== Chlamydomonas reinhardtii Pherophorin domain-containing protein (CHLRE_02g094450v5) ==

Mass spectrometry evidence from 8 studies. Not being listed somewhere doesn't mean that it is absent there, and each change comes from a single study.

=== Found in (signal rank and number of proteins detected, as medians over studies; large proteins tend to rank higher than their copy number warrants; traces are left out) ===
cultured cells	rank 1200 of 3100 (6 studies, 750 to 1800)

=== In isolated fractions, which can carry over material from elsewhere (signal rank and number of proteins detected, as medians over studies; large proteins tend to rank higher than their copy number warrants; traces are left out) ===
cultured cells, extracellular vesicles	rank 120 of 1400 (1 study)
cultured cells, membranes	rank 470 of 1800 (1 study)

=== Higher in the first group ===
very low CO2 (24 h) vs high CO2, in wild type, in Chlamydomonas reinhardtii CC-4349 cells grown photoautotrophically: 2.2× (n=6)